== mdtE (Multidrug resistance protein MdtE), Escherichia coli ==

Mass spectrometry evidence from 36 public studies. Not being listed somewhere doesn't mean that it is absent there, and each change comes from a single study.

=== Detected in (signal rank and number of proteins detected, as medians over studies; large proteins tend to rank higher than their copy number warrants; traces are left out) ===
* cultured cells (Escherichia coli with Escherichia phage hildybeyeler); no. 270 of 2400 (1 study)
* cultured cells (Escherichia coli with Eggerthella lenta); no. 380 of 1300 (1 study)
* bdelloplasts (Escherichia coli with Bdellovibrio bacteriovorus); no. 370 of 670 (1 study)
* cultured cells; no. 680 of 1900 (28 studies, middle half 390 to 980)
* biofilm; no. 1600 of 2400 (1 study)

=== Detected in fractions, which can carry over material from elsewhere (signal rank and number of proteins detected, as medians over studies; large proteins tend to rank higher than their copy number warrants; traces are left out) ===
* cultured cells, Tris/Triton X-100-soluble fraction; no. 76 of 820 (1 study)
* cultured cells, membrane vesicles, gradient fraction 5; no. 180 of 2000 (1 study)
* cultured cells, membrane vesicles, gradient fraction 4; no. 180 of 2000 (1 study)
* cultured cells, membrane vesicles, gradient fraction 6; no. 180 of 2000 (1 study)
* cultured cells, membrane vesicles, gradient fraction 7; no. 190 of 2000 (1 study)
* cultured cells, membrane vesicles, gradient fraction 3; no. 180 of 1600 (1 study)
* cultured cells, membrane vesicles, gradient fraction 8; no. 230 of 2000 (1 study)
* cultured cells, membranes; no. 210 of 1600 (2 studies, 190 to 230)
* cultured cells, membrane vesicles, gradient fraction 11; no. 240 of 1900 (1 study)
* cultured cells, membrane vesicles; no. 220 of 1500 (1 study)
* cultured cells, insoluble fraction; no. 390 of 1900 (1 study)

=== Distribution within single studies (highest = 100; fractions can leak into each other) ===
* fractions of cultured cells: Tris/Triton X-100-soluble fraction 100, Tris/SDS-soluble fraction 11, Tris-soluble fraction 1

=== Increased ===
* uropathogenic Escherichia coli CFT073 cells grown in MOPS glucose minimal medium | fur deletion vs wild type, anaerobic growth | 2.9× (n=3)
* uropathogenic Escherichia coli CFT073 cells grown in MOPS glucose minimal medium | fur ryhB double deletion vs wild type, anaerobic growth | 1.6× (n=3)
* Escherichia coli K-12 DH5α cells grown in M9LB medium | early stationary phase vs exponential phase | 3.1× (n=3)
* OOPS interphase (protein-RNA adducts) from UV-cross-linked Escherichia coli K-12 DH5α cells grown in M9LB medium | exponential phase vs lag phase | 1.6× (n=3)
* Escherichia coli K-12 MG1655 cells grown in Gutnick minimal medium and nitrogen-starved for 24 h | sdsR deletion vs wild type | 1.4× (n=3)
* Escherichia coli ATCC 25922 grown to early stationary phase in Mueller-Hinton broth | nitroxoline-resistant mutant M1 vs wild type | 2.8× (n=4)
* Escherichia coli K-12 MG1655 cultures | lon E240K suppressor vs rnpA49 parent, both at 30 C | 1.6× (n=2)
* Escherichia coli K-12 MG1655 cultures | lon E240K suppressor vs rnpA49 parent, both at 40 C | 1.6× (n=2)
* Escherichia coli K-12 MG1655 cultures | 5x rnpA49 amplification vs rnpA49 parent, both at 30 C | 1.5× (n=2)
* Escherichia coli K-12 MG1655 cultures | 5x rnpA49 amplification vs rnpA49 parent, both at 40 C | 1.4× (n=2)
* Escherichia coli BW25113 cells grown in M9 minimal medium | argR deletion vs wild type, both in glucose plus casamino acids | 3.3× (n=3)
* Escherichia coli BW25113 cells grown in M9 minimal medium | glucose plus casamino acids vs glucose only, argR deletion | quantified only in argR CAA (n=3)
* Escherichia coli cells grown in M9 minimal medium | glucose plus casamino acids vs glucose only, strain LY177 | quantified only in LY177 CAA (n=3)

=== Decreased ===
* Escherichia coli K-12 cells | editing-deficient IleRS vs wild-type IleRS, both with clpB deletion and no added amino acid | 2.2× (n=4)
* Escherichia coli K-12 cells | editing-deficient IleRS vs wild-type IleRS, both with clpB deletion and valine added | 14× (n=4)
* Escherichia coli K-12 cells | editing-deficient IleRS vs wild-type IleRS, both with clpB deletion and norvaline added | 13× (n=4)
* Escherichia coli K-12 cells | valine added vs no addition, editing-deficient IleRS with clpB deletion | 4.4× (n=4); this study has 3 more such comparisons
* Escherichia coli K-12 MG1655 cells grown in MOPS glucose minimal medium | fur deletion vs wild type, anaerobic growth | 1.5× (n=3)
* Escherichia coli K-12 MG1655 cells grown in MOPS glucose minimal medium | fur ryhB double deletion vs wild type, anaerobic growth | 1.7× (n=3)
* Escherichia coli K-12 MG1655 cells grown in MOPS glucose minimal medium | fur ryhB double deletion vs wild type, aerobic growth | 1.6× (n=3)
* Escherichia coli K-12 MG1655 cells grown in MOPS glucose minimal medium | aerobic vs anaerobic growth, wild type | 7× (n=3)
* Escherichia coli K-12 cells growing in LB | 90 min outgrowth vs stationary phase (0 min) | 2× (n=2)
* Escherichia coli K-12 MG1655 cells grown in Gutnick minimal medium and nitrogen-starved for 24 h | hfq deletion vs wild type | 7.8× (n=3)
* Escherichia coli BW25113 cells grown anaerobically in LB with nitrate | mnmA deletion vs wild type | quantified only in wild type (n=3)
* formatotrophic engineered Escherichia coli strains carrying a mevalonate pathway plasmid, grown on formate and glucose | K4M-derived strains (cnFDH) vs K4e parent (psFDH), during mevalonate production | 8× (n=4)
* engineered formatotrophic Escherichia coli K4 strains carrying the mevalonate pathway plasmid | K4M* strain vs K4e parental strain, during mevalonate production | 6.5× (n=4)
* engineered formatotrophic Escherichia coli K4 strains carrying the mevalonate pathway plasmid | evolved K4Me1 vs K4e parental strain, during mevalonate production | 17× (n=4)
* engineered formatotrophic Escherichia coli K4 strains carrying the mevalonate pathway plasmid | evolved K4Me2 vs K4e parental strain, during mevalonate production | 6.5× (n=4)
* engineered formatotrophic Escherichia coli K4 strains | K4M* strain vs K4e parental strain | 3.5× (n=3); this study has 2 more such comparisons

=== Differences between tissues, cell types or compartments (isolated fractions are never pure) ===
* Escherichia coli K-12 MG1655 cells grown in LB to early stationary phase | Tris/Triton X-100-soluble fraction vs Tris-soluble fraction | 140× higher (n=3)
* Escherichia coli K-12 MG1655 cells grown in LB to early stationary phase | Tris/SDS-soluble fraction vs Tris-soluble fraction | 9.8× higher (n=3)